# Protein content of untreated human MCF7 breast cancer cells [1-426 of 2986]

MCF7 is a luminal, estrogen-receptor-positive human breast adenocarcinoma cell line that is widely used as a model of estrogen-receptor-positive breast cancer. These are untreated control cells from a study of how disinfection by-products of drinking water chlorination, the haloacetic acids and haloacetamides, alkylate cysteine thiols in proteins. Proteins were extracted, free cysteines were capped with N-ethylmaleimide, and the digests were analysed by label-free mass spectrometry.

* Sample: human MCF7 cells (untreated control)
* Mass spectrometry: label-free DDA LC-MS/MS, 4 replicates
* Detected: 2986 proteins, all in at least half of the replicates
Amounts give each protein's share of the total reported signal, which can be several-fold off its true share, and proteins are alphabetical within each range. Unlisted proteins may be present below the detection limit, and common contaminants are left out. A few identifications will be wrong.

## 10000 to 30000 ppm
FASN (Fatty acid synthase) [P49327]; FLNB (Filamin-B) [O75369]; HSPA8 (Heat shock cognate 71 kDa protein) [P11142]; HSPB1 (Heat shock protein beta-1) [P04792]; KRT18 (Keratin, type I cytoskeletal 18) [P05783]; KRT19 (Keratin, type I cytoskeletal 19) [P08727]; KRT8 (Keratin, type II cytoskeletal 8) [P05787]; PKM (Pyruvate kinase PKM) [P14618]; PLEC (Plectin) [Q15149].

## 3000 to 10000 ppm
ACTB (Actin, cytoplasmic 1) [P60709]; ACTC1/ACTG2/ACTA2/… (Actin, alpha cardiac muscle 1) [P68032]; ACTN4 (Alpha-actinin-4) [O43707]; AGR2 (Anterior gradient protein 2 homolog) [O95994]; AHNAK (Neuroblast differentiation-associated protein AHNAK) [Q09666]; ALDOA (Fructose-bisphosphate aldolase A) [P04075]; ANXA2/ANXA2P2 (Annexin A2) [P07355]; ATP5F1B (ATP synthase F(1) complex subunit beta, mitochondrial) [P06576]; CALR (Calreticulin) [P27797]; CFL1 (Cofilin-1) [P23528]; CLTC (Clathrin heavy chain 1) [Q00610]; CS (Citrate synthase, mitochondrial) [O75390]; DHX9 (ATP-dependent RNA helicase A) [Q08211]; EEF1A1/EEF1A1P5 (Elongation factor 1-alpha 1) [P68104]; EEF2 (Elongation factor 2) [P13639]; ENO1 (Alpha-enolase) [P06733]; EPPK1 (Epiplakin) [P58107]; FKBP4 (Peptidyl-prolyl cis-trans isomerase FKBP4) [Q02790]; FLNA (Filamin-A) [P21333]; G6PD (Glucose-6-phosphate 1-dehydrogenase) [P11413]; GANAB (Neutral alpha-glucosidase AB) [Q14697]; GAPDH (Glyceraldehyde-3-phosphate dehydrogenase) [P04406].
GDI2 (Rab GDP dissociation inhibitor beta) [P50395]; GSN (Gelsolin) [P06396]; HNRNPA1/HNRNPA1L2/HNRNPA1L3 (Heterogeneous nuclear ribonucleoprotein A1) [P09651]; HNRNPA2B1 (Heterogeneous nuclear ribonucleoproteins A2/B1) [P22626]; HNRNPA3 (Heterogeneous nuclear ribonucleoprotein A3) [P51991]; HNRNPU (Heterogeneous nuclear ribonucleoprotein U) [Q00839]; HSP90AA1 (Heat shock protein HSP 90-alpha) [P07900]; HSP90AB1 (Heat shock protein HSP 90-beta) [P08238]; HSP90B1 (Endoplasmin) [P14625]; HSPA1B/HSPA1A (Heat shock 70 kDa protein 1B) [P0DMV9]; HSPA5 (Endoplasmic reticulum chaperone BiP) [P11021]; HSPA9 (Stress-70 protein, mitochondrial) [P38646]; HSPD1 (60 kDa heat shock protein, mitochondrial) [P10809]; ILF3 (Interleukin enhancer-binding factor 3) [Q12906]; IQGAP1 (Ras GTPase-activating-like protein IQGAP1) [P46940]; LDHA (L-lactate dehydrogenase A chain) [P00338]; LMNA (Prelamin-A/C) [P02545]; NCL (Nucleolin) [P19338]; NPM1 (Nucleophosmin) [P06748]; P4HB (Protein disulfide-isomerase) [P07237]; PDIA3 (Protein disulfide-isomerase A3) [P30101]; PEBP1 (Phosphatidylethanolamine-binding protein 1) [P30086].
PFN1 (Profilin-1) [P07737]; PGK1 (Phosphoglycerate kinase 1) [P00558]; PPIA (Peptidyl-prolyl cis-trans isomerase A) [P62937]; PTBP1 (Polypyrimidine tract-binding protein 1) [P26599]; SET (Protein SET) [Q01105]; SFPQ (Splicing factor, proline- and glutamine-rich) [P23246]; SYNCRIP (Heterogeneous nuclear ribonucleoprotein Q) [O60506]; TKT (Transketolase) [P29401]; TPI1 (Triosephosphate isomerase) [P60174]; TUBA1B (Tubulin alpha-1B chain) [P68363]; TUBB (Tubulin beta chain) [P07437]; TXNDC5 (Thioredoxin domain-containing protein 5) [Q8NBS9]; UBA1 (Ubiquitin-like modifier-activating enzyme 1) [P22314]; UGDH (UDP-glucose 6-dehydrogenase) [O60701]; VCP (Transitional endoplasmic reticulum ATPase) [P55072]; XRCC6 (X-ray repair cross-complementing protein 6) [P12956]; YWHAZ (14-3-3 protein zeta/delta) [P63104].

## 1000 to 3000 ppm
ABAT (4-aminobutyrate aminotransferase, mitochondrial) [P80404]; ABHD11 (sn-1-specific diacylglycerol lipase ABHD11) [Q8NFV4]; ACLY (ATP-citrate synthase) [P53396]; ACO2 (Aconitate hydratase, mitochondrial) [Q99798]; ACTBL2 (Beta-actin-like protein 2) [Q562R1]; ACTN1 (Alpha-actinin-1) [P12814]; ALYREF (THO complex subunit 4) [Q86V81]; ANXA5 (Annexin A5) [P08758]; AP1B1 (AP-1 complex subunit beta-1) [Q10567]; ARF1 (ADP-ribosylation factor 1) [P84077]; ATIC (Bifunctional purine biosynthesis protein ATIC) [P31939]; ATP5F1A (ATP synthase F(1) complex subunit alpha, mitochondrial) [P25705]; BLVRB (Flavin reductase (NADPH)) [P30043].
C1QBP (Complement component 1 Q subcomponent-binding protein, mitochondrial) [Q07021]; CA2 (Carbonic anhydrase 2) [P00918]; CALM3/CALM2/CALM1 (Calmodulin-3) [P0DP25]; CANX (Calnexin) [P27824]; CAPN1 (Calpain-1 catalytic subunit) [P07384]; CBX3 (Chromobox protein homolog 3) [Q13185]; CCT2 (T-complex protein 1 subunit beta) [P78371]; CCT4 (T-complex protein 1 subunit delta) [P50991]; CCT5 (T-complex protein 1 subunit epsilon) [P48643]; CCT8 (T-complex protein 1 subunit theta) [P50990]; CLIC1 (Chloride intracellular channel protein 1) [O00299]; CTNNA1 (Catenin alpha-1) [P35221]; CTSD (Cathepsin D) [P07339].
DDB1 (DNA damage-binding protein 1) [Q16531]; DDX17 (Probable ATP-dependent RNA helicase DDX17) [Q92841]; DDX39B (Spliceosome RNA helicase DDX39B) [Q13838]; DDX5 (Probable ATP-dependent RNA helicase DDX5) [P17844]; DHX15 (ATP-dependent RNA helicase DHX15) [O43143]; DLD (Dihydrolipoyl dehydrogenase, mitochondrial) [P09622]; DPP3 (Dipeptidyl peptidase 3) [Q9NY33]; DPP7 (Dipeptidyl peptidase 2) [Q9UHL4]; DSP (Desmoplakin) [P15924]; ECHS1 (Enoyl-CoA hydratase, mitochondrial) [P30084]; EEF1A2 (Elongation factor 1-alpha 2) [Q05639]; EEF1B2 (Elongation factor 1-beta) [P24534]; EEF1D (Elongation factor 1-delta) [P29692].
EEF1G (Elongation factor 1-gamma) [P26641]; EIF2S1 (Eukaryotic translation initiation factor 2 subunit 1) [P05198]; EIF3A (Eukaryotic translation initiation factor 3 subunit A) [Q14152]; EIF3B (Eukaryotic translation initiation factor 3 subunit B) [P55884]; EIF4A1 (Eukaryotic initiation factor 4A-I) [P60842]; ERP29 (Endoplasmic reticulum resident protein 29) [P30040]; ESYT1 (Extended synaptotagmin-1) [Q9BSJ8]; EZR (Ezrin) [P15311]; FBP1 (Fructose-1,6-bisphosphatase 1) [P09467]; G3BP1 (Ras GTPase-activating protein-binding protein 1) [Q13283]; GLA (Alpha-galactosidase A) [P06280]; GLUD1/GLUD2 (Glutamate dehydrogenase 1, mitochondrial) [P00367]; GOT2 (Aspartate aminotransferase, mitochondrial) [P00505].
GPI (Glucose-6-phosphate isomerase) [P06744]; GTF2I (General transcription factor II-I) [P78347]; H2AX/H2AC1 (Histone H2AX) [P16104]; H2BC14/H2BC15/H2BC9/… (Histone H2B type 1-M) [Q99879]; H4C1 (Histone H4) [P62805]; HADH (Hydroxyacyl-coenzyme A dehydrogenase, mitochondrial) [Q16836]; HADHA (Trifunctional enzyme subunit alpha, mitochondrial) [P40939]; HDGF (Hepatoma-derived growth factor) [P51858]; HK1 (Hexokinase-1) [P19367]; HMGB1/HMGB1P1 (High mobility group protein B1) [P09429]; HNRNPAB (Heterogeneous nuclear ribonucleoprotein A/B) [Q99729]; HNRNPC/HNRNPCL4/HNRNPCL1/… (Heterogeneous nuclear ribonucleoproteins C1/C2) [P07910]; HNRNPD (Heterogeneous nuclear ribonucleoprotein D0) [Q14103].
HNRNPF (Heterogeneous nuclear ribonucleoprotein F) [P52597]; HNRNPK (Heterogeneous nuclear ribonucleoprotein K) [P61978]; HNRNPL (Heterogeneous nuclear ribonucleoprotein L) [P14866]; HNRNPM (Heterogeneous nuclear ribonucleoprotein M) [P52272]; HNRNPR (Heterogeneous nuclear ribonucleoprotein R) [O43390]; HSD17B10 (3-hydroxyacyl-CoA dehydrogenase type-2) [Q99714]; HSPE1 (10 kDa heat shock protein, mitochondrial) [P61604]; HYOU1 (Hypoxia up-regulated protein 1) [Q9Y4L1]; IDH1 (Isocitrate dehydrogenase [NADP] cytoplasmic) [O75874]; IDH2 (Isocitrate dehydrogenase [NADP], mitochondrial) [P48735]; ILF2 (Interleukin enhancer-binding factor 2) [Q12905]; LGALS3 (Galectin-3) [P17931]; LMNB1 (Lamin-B1) [P20700].
MDH2 (Malate dehydrogenase, mitochondrial) [P40926]; MYH9 (Myosin-9) [P35579]; MYOF (Myoferlin) [Q9NZM1]; NANS (N-acetylneuraminate-9-phosphate synthase) [Q9NR45]; NME2/NME2P1 (Nucleoside diphosphate kinase B) [P22392]; NUMA1 (Nuclear mitotic apparatus protein 1) [Q14980]; PA2G4 (Proliferation-associated protein 2G4) [Q9UQ80]; PARP1 (Poly [ADP-ribose] polymerase 1) [P09874]; PDIA4 (Protein disulfide-isomerase A4) [P13667]; PDIA6 (Protein disulfide-isomerase A6) [Q15084]; PDXK (Pyridoxal kinase) [O00764]; PGAM1 (Phosphoglycerate mutase 1) [P18669]; PGD (6-phosphogluconate dehydrogenase, decarboxylating) [P52209].
PHB2 (Prohibitin-2) [Q99623]; PPIB (Peptidyl-prolyl cis-trans isomerase B) [P23284]; PRDX1 (Peroxiredoxin-1) [Q06830]; PRDX6 (Peroxiredoxin-6) [P30041]; PRKCSH (Glucosidase 2 subunit beta) [P14314]; PRPF8 (Pre-mRNA-processing-splicing factor 8) [Q6P2Q9]; PSMA5 (Proteasome subunit alpha type-5) [P28066]; PSME1 (Proteasome activator complex subunit 1) [Q06323]; RAB1A (Ras-related protein Rab-1A) [P62820]; RAD23B (UV excision repair protein RAD23 homolog B) [P54727]; RAN (GTP-binding nuclear protein Ran) [P62826]; RBMX (RNA-binding motif protein, X chromosome) [P38159]; RPL15 (Large ribosomal subunit protein eL15) [P61313].
RPLP0/RPLP0P6 (Large ribosomal subunit protein uL10) [P05388]; RPLP2 (Large ribosomal subunit protein P2) [P05387]; RPN1 (Dolichyl-diphosphooligosaccharide--protein glycosyltransferase subunit 1) [P04843]; RPN2 (Dolichyl-diphosphooligosaccharide--protein glycosyltransferase subunit 2) [P04844]; RPS7 (Small ribosomal subunit protein eS7) [P62081]; RPSA (Small ribosomal subunit protein uS2) [P08865]; RUVBL1 (RuvB-like 1) [Q9Y265]; S100P (Protein S100-P) [P25815]; SEC22B (Vesicle-trafficking protein SEC22b) [O75396]; SELENBP1 (Methanethiol oxidase) [Q13228]; SERPINH1 (Serpin H1) [P50454]; SF3B3 (Splicing factor 3B subunit 3) [Q15393]; SFN (14-3-3 protein sigma) [P31947].
SHMT2 (Serine hydroxymethyltransferase, mitochondrial) [P34897]; SLC25A5 (ADP/ATP translocase 2) [P05141]; SND1 (Staphylococcal nuclease domain-containing protein 1) [Q7KZF4]; SNRNP200 (U5 small nuclear ribonucleoprotein 200 kDa helicase) [O75643]; SPTAN1 (Spectrin alpha chain, non-erythrocytic 1) [Q13813]; SPTBN1 (Spectrin beta chain, non-erythrocytic 1) [Q01082]; SSB (Lupus La protein) [P05455]; STIP1 (Stress-induced-phosphoprotein 1) [P31948]; TAGLN2 (Transgelin-2) [P37802]; TALDO1 (Transaldolase) [P37837]; TCP1 (T-complex protein 1 subunit alpha) [P17987]; TMPO (Lamina-associated polypeptide 2, isoform alpha) [P42166]; TMSB4X (Thymosin beta-4) [P62328].
TOP1 (DNA topoisomerase 1) [P11387]; TPM4 (Tropomyosin alpha-4 chain) [P67936]; TRAP1 (Heat shock protein 75 kDa, mitochondrial) [Q12931]; TRIM28 (Transcription intermediary factor 1-beta) [Q13263]; TUBB4B/TUBB4A (Tubulin beta-4B chain) [P68371]; TUFM (Elongation factor Tu, mitochondrial) [P49411]; U2AF2 (Splicing factor U2AF 65 kDa subunit) [P26368]; UBA52/RPS27A (Ubiquitin-ribosomal protein eL40 fusion protein) [P62987]; UBE2N/UBE2NL (Ubiquitin-conjugating enzyme E2 N) [P61088]; WDR1 (WD repeat-containing protein 1) [O75083]; XRCC5 (X-ray repair cross-complementing protein 5) [P13010]; YWHAB (14-3-3 protein beta/alpha) [P31946]; YWHAE (14-3-3 protein epsilon) [P62258].

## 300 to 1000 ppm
AARS1 (Alanine--tRNA ligase, cytoplasmic) [P49588]; ACTR2 (Actin-related protein 2) [P61160]; ACTR3 (Actin-related protein 3) [P61158]; AHCY (Adenosylhomocysteinase) [P23526]; AHSA1 (Activator of 90 kDa heat shock protein ATPase homolog 1) [O95433]; AK2 (Adenylate kinase 2, mitochondrial) [P54819]; ALDH18A1 (Delta-1-pyrroline-5-carboxylate synthase) [P54886]; ALDOC (Fructose-bisphosphate aldolase C) [P09972]; ANP32A (Acidic leucine-rich nuclear phosphoprotein 32 family member A) [P39687]; ANXA4 (Annexin A4) [P09525]; ANXA6 (Annexin A6) [P08133]; APEX1 (DNA repair nuclease/redox regulator APEX1) [P27695]; APMAP (Adipocyte plasma membrane-associated protein) [Q9HDC9]; APRT (Adenine phosphoribosyltransferase) [P07741]; ARCN1 (Coatomer subunit delta) [P48444]; ARHGAP1 (Rho GTPase-activating protein 1) [Q07960]; ARHGDIA (Rho GDP-dissociation inhibitor 1) [P52565]; ARPC2 (Actin-related protein 2/3 complex subunit 2) [O15144]; ARPC4 (Actin-related protein 2/3 complex subunit 4) [P59998].
ATP1A1 (Sodium/potassium-transporting ATPase subunit alpha-1) [P05023]; BCAP31 (B-cell receptor-associated protein 31) [P51572]; CALU (Calumenin) [O43852]; CAND1 (Cullin-associated NEDD8-dissociated protein 1) [Q86VP6]; CAP1 (Adenylyl cyclase-associated protein 1) [Q01518]; CAPRIN1 (Caprin-1) [Q14444]; CAPZA1 (F-actin-capping protein subunit alpha-1) [P52907]; CAPZA2 (F-actin-capping protein subunit alpha-2) [P47755]; CAPZB (F-actin-capping protein subunit beta) [P47756]; CAT (Catalase) [P04040]; CBR1 (Carbonyl reductase [NADPH] 1) [P16152]; CCT3 (T-complex protein 1 subunit gamma) [P49368]; CCT6A (T-complex protein 1 subunit zeta) [P40227]; CCT7 (T-complex protein 1 subunit eta) [Q99832]; CDH1 (Cadherin-1) [P12830]; CHD4 (Chromodomain-helicase-DNA-binding protein 4) [Q14839]; CKAP4 (Cytoskeleton-associated protein 4) [Q07065]; CNDP2 (Cytosolic non-specific dipeptidase) [Q96KP4]; COPB1 (Coatomer subunit beta) [P53618].
COPB2 (Coatomer subunit beta') [P35606]; COPG1 (Coatomer subunit gamma-1) [Q9Y678]; COX5A (Cytochrome c oxidase subunit 5A, mitochondrial) [P20674]; CRIP2 (Cysteine-rich protein 2) [P52943]; CSE1L (Exportin-2) [P55060]; CTTN (Src substrate cortactin) [Q14247]; CYCS (Cytochrome c) [P99999]; DARS1 (Aspartate--tRNA ligase, cytoplasmic) [P14868]; DBI (Acyl-CoA-binding protein) [P07108]; DDX1 (ATP-dependent RNA helicase DDX1) [Q92499]; DDX3X/DDX3Y (ATP-dependent RNA helicase DDX3X) [O00571]; DECR1 (2,4-dienoyl-CoA reductase [(3E)-enoyl-CoA-producing], mitochondrial) [Q16698]; DSTN (Destrin) [P60981]; DYNC1H1 (Cytoplasmic dynein 1 heavy chain 1) [Q14204]; ECH1 (Delta(3,5)-Delta(2,4)-dienoyl-CoA isomerase, mitochondrial) [Q13011]; ECI1 (Enoyl-CoA delta isomerase 1, mitochondrial) [P42126]; EFTUD2 (116 kDa U5 small nuclear ribonucleoprotein component) [Q15029]; EIF3C/EIF3CL (Eukaryotic translation initiation factor 3 subunit C) [Q99613]; EIF4A3 (Eukaryotic initiation factor 4A-III) [P38919].
EIF4B (Eukaryotic translation initiation factor 4B) [P23588]; EIF4G1 (Eukaryotic translation initiation factor 4 gamma 1) [Q04637]; EIF4H (Eukaryotic translation initiation factor 4H) [Q15056]; EIF5A/EIF5AL1 (Eukaryotic translation initiation factor 5A-1) [P63241]; EPRS1 (Bifunctional glutamate/proline--tRNA ligase) [P07814]; ERP44 (Endoplasmic reticulum resident protein 44) [Q9BS26]; ETFA (Electron transfer flavoprotein subunit alpha, mitochondrial) [P13804]; ETFB (Electron transfer flavoprotein subunit beta) [P38117]; FH (Fumarate hydratase, mitochondrial) [P07954]; FUBP1 (Far upstream element-binding protein 1) [Q96AE4]; FUS (RNA-binding protein FUS) [P35637]; GAA (Lysosomal alpha-glucosidase) [P10253]; GARS1 (Glycine--tRNA ligase) [P41250]; GATD3 (Glutamine amidotransferase-like class 1 domain-containing protein 3, mitochondrial) [P0DPI2]; GMPS (GMP synthase [glutamine-hydrolyzing]) [P49915]; GNS (N-acetylglucosamine-6-sulfatase) [P15586]; GRPEL1 (GrpE protein homolog 1, mitochondrial) [Q9HAV7]; H1-2 (Histone H1.2) [P16403]; H1-5 (Histone H1.5) [P16401].
H3C15 (Histone H3.2) [Q71DI3]; HADHB (Trifunctional enzyme subunit beta, mitochondrial) [P55084]; HDLBP (Vigilin) [Q00341]; HEXA (Beta-hexosaminidase subunit alpha) [P06865]; HEXB (Beta-hexosaminidase subunit beta) [P07686]; HINT1 (Adenosine 5'-monophosphoramidase HINT1) [P49773]; HMGB2 (High mobility group protein B2) [P26583]; HNRNPH1 (Heterogeneous nuclear ribonucleoprotein H) [P31943]; HNRNPUL2 (Heterogeneous nuclear ribonucleoprotein U-like protein 2) [Q1KMD3]; HSD17B4 (Peroxisomal multifunctional enzyme type 2) [P51659]; HSPA4 (Heat shock 70 kDa protein 4) [P34932]; HSPH1 (Heat shock protein 105 kDa) [Q92598]; IARS1 (Isoleucine--tRNA ligase, cytoplasmic) [P41252]; ISOC1 (Isochorismatase domain-containing protein 1) [Q96CN7]; KARS1 (Lysine--tRNA ligase) [Q15046]; KHDRBS1 (KH domain-containing, RNA-binding, signal transduction-associated protein 1) [Q07666]; KHSRP (Far upstream element-binding protein 2) [Q92945]; KPNB1 (Importin subunit beta-1) [Q14974]; LAP3 (Cytosol aminopeptidase) [P28838].
LMAN2 (Vesicular integral-membrane protein VIP36) [Q12907]; LRPPRC (Leucine-rich PPR motif-containing protein, mitochondrial) [P42704]; LRRC59 (Leucine-rich repeat-containing protein 59) [Q96AG4]; MATR3 (Matrin-3) [P43243]; MCM2 (DNA replication licensing factor MCM2) [P49736]; MCM3 (DNA replication licensing factor MCM3) [P25205]; MCM4 (DNA replication licensing factor MCM4) [P33991]; MCM5 (DNA replication licensing factor MCM5) [P33992]; MCM6 (DNA replication licensing factor MCM6) [Q14566]; MDH1 (Malate dehydrogenase, cytoplasmic) [P40925]; MEMO1 (Protein MEMO1) [Q9Y316]; MYL6 (Myosin light polypeptide 6) [P60660]; NACA (Nascent polypeptide-associated complex subunit alpha, muscle-specific form) [E9PAV3]; NAMPT (Nicotinamide phosphoribosyltransferase) [P43490]; NAP1L1 (Nucleosome assembly protein 1-like 1) [P55209]; NARS1 (Asparagine--tRNA ligase, cytoplasmic) [O43776]; NHERF1 (Na(+)/H(+) exchange regulatory cofactor NHE-RF1) [O14745]; NIBAN2 (Protein Niban 2) [Q96TA1]; NME1 (Nucleoside diphosphate kinase A) [P15531].
NONO (Non-POU domain-containing octamer-binding protein) [Q15233]; NPEPPS (Puromycin-sensitive aminopeptidase) [P55786]; NT5C2 (Cytosolic purine 5'-nucleotidase) [P49902]; NUCB2 (Nucleobindin-2) [P80303]; NUCKS1 (Nuclear ubiquitous casein and cyclin-dependent kinase substrate 1) [Q9H1E3]; NUDT21 (Cleavage and polyadenylation specificity factor subunit 5) [O43809]; NUTF2 (Nuclear transport factor 2) [P61970]; OPTC (Opticin) [Q9UBM4]; OTUB1 (Ubiquitin thioesterase OTUB1) [Q96FW1]; PABPC1/PABPC3 (Polyadenylate-binding protein 1) [P11940]; PAICS (Bifunctional phosphoribosylaminoimidazole carboxylase/phosphoribosylaminoimidazole succinocarboxamide synthetase) [P22234]; PCBP1 (Poly(rC)-binding protein 1) [Q15365]; PCK2 (Phosphoenolpyruvate carboxykinase [GTP], mitochondrial) [Q16822]; PCMT1 (Protein-L-isoaspartate(D-aspartate) O-methyltransferase) [P22061]; PCNA (Proliferating cell nuclear antigen) [P12004]; PHB1 (Prohibitin 1) [P35232]; PHGDH (D-3-phosphoglycerate dehydrogenase) [O43175]; PITRM1 (Presequence protease, mitochondrial) [Q5JRX3]; PNP (Purine nucleoside phosphorylase) [P00491].
POR (NADPH--cytochrome P450 reductase) [P16435]; PPA1 (Inorganic pyrophosphatase) [Q15181]; PPA2 (Inorganic pyrophosphatase 2, mitochondrial) [Q9H2U2]; PPP1CA (Serine/threonine-protein phosphatase PP1-alpha catalytic subunit) [P62136]; PPP2R1A (Serine/threonine-protein phosphatase 2A 65 kDa regulatory subunit A alpha isoform) [P30153]; PRDX2 (Peroxiredoxin-2) [P32119]; PRDX3 (Thioredoxin-dependent peroxide reductase, mitochondrial) [P30048]; PRDX5 (Peroxiredoxin-5, mitochondrial) [P30044]; PRMT1 (Protein arginine N-methyltransferase 1) [Q99873]; PRPF19 (Pre-mRNA-processing factor 19) [Q9UMS4]; PSMA2 (Proteasome subunit alpha type-2) [P25787]; PSMA7 (Proteasome subunit alpha type-7) [O14818]; PSMB2 (Proteasome subunit beta type-2) [P49721]; PSMB3 (Proteasome subunit beta type-3) [P49720]; PSMD2 (26S proteasome non-ATPase regulatory subunit 2) [Q13200]; PSMD7 (26S proteasome non-ATPase regulatory subunit 7) [P51665]; PSME2 (Proteasome activator complex subunit 2) [Q9UL46]; PTMA (Prothymosin alpha) [P06454]; PTPN1 (Tyrosine-protein phosphatase non-receptor type 1) [P18031].
PUF60 (Poly(U)-binding-splicing factor PUF60) [Q9UHX1]; RAB11A (Ras-related protein Rab-11A) [P62491]; RAB14 (Ras-related protein Rab-14) [P61106]; RAB7A (Ras-related protein Rab-7a) [P51149]; RAP1B/RAP1BL (Ras-related protein Rap-1b) [P61224]; RBBP4 (Histone-binding protein RBBP4) [Q09028]; RBM3 (RNA-binding protein 3) [P98179]; RPL10A (Large ribosomal subunit protein uL1) [P62906]; RPL5 (Large ribosomal subunit protein uL18) [P46777]; RPL6 (Large ribosomal subunit protein eL6) [Q02878]; RPL7A (Large ribosomal subunit protein eL8) [P62424]; RPL9 (Large ribosomal subunit protein uL6) [P32969]; RPLP1 (Large ribosomal subunit protein P1) [P05386]; RPS10/RPS10P5 (Small ribosomal subunit protein eS10) [P46783]; RPS13 (Small ribosomal subunit protein uS15) [P62277]; RPS15 (Small ribosomal subunit protein uS19) [P62841]; RPS19 (Small ribosomal subunit protein eS19) [P39019]; RPS24 (Small ribosomal subunit protein eS24) [P62847]; RPS3A (Small ribosomal subunit protein eS1) [P61247].
RPS4X/RPS4Y1 (Small ribosomal subunit protein eS4, X isoform) [P62701]; RPS5 (Small ribosomal subunit protein uS7) [P46782]; RRBP1 (Ribosome-binding protein 1) [Q9P2E9]; RSL1D1 (Ribosomal L1 domain-containing protein 1) [O76021]; RTCB (RNA-splicing ligase RtcB homolog) [Q9Y3I0]; RUVBL2 (RuvB-like 2) [Q9Y230]; S100A11 (Protein S100-A11) [P31949]; S100A16 (Protein S100-A16) [Q96FQ6]; SARS1 (Serine--tRNA ligase, cytoplasmic) [P49591]; SEPTIN2 (Septin-2) [Q15019]; SEPTIN9 (Septin-9) [Q9UHD8]; SERBP1 (SERPINE1 mRNA-binding protein 1) [Q8NC51]; SF1 (Splicing factor 1) [Q15637]; SF3B1 (Splicing factor 3B subunit 1) [O75533]; SF3B2 (Splicing factor 3B subunit 2) [Q13435]; SLC25A24 (Mitochondrial adenyl nucleotide antiporter SLC25A24) [Q6NUK1]; SLC3A2 (Amino acid transporter heavy chain SLC3A2) [P08195]; SNRPD1 (Small nuclear ribonucleoprotein Sm D1) [P62314]; SNRPD2 (Small nuclear ribonucleoprotein Sm D2) [P62316].
SNRPD3 (Small nuclear ribonucleoprotein Sm D3) [P62318]; SNRPE (Small nuclear ribonucleoprotein E) [P62304]; SNRPG/SNRPGP15 (Small nuclear ribonucleoprotein G) [P62308]; SRSF1 (Serine/arginine-rich splicing factor 1) [Q07955]; SSBP1 (Single-stranded DNA-binding protein, mitochondrial) [Q04837]; SUB1 (Activated RNA polymerase II transcriptional coactivator p15) [P53999]; SUPT16H (FACT complex subunit SPT16) [Q9Y5B9]; TOP2B (DNA topoisomerase 2-beta) [Q02880]; TPD52L2 (Tumor protein D54) [O43399]; TPM3 (Tropomyosin alpha-3 chain) [P06753]; TPR (Nucleoprotein TPR) [P12270]; TSN (Translin) [Q15631]; TXN (Thioredoxin) [P10599]; UGGT1 (UDP-glucose:glycoprotein glucosyltransferase 1) [Q9NYU2]; USP5 (Ubiquitin carboxyl-terminal hydrolase 5) [P45974]; USP7 (Ubiquitin carboxyl-terminal hydrolase 7) [Q93009]; VAPB (Vesicle-associated membrane protein-associated protein B/C) [O95292]; VCL (Vinculin) [P18206]; VDAC1 (Non-selective voltage-gated ion channel VDAC1) [P21796].
VPS35 (Vacuolar protein sorting-associated protein 35) [Q96QK1]; WARS1 (Tryptophan--tRNA ligase, cytoplasmic) [P23381]; YWHAG (14-3-3 protein gamma) [P61981]; YWHAQ (14-3-3 protein theta) [P27348].

The simple-epithelial keratins 8, 18 and 19 lead the list, as expected for a luminal carcinoma line. AGR2, a secreted disulfide isomerase-like protein typical of estrogen-receptor-positive breast cancer, ranks near the top alongside glycolytic enzymes, chaperones and fatty acid synthase.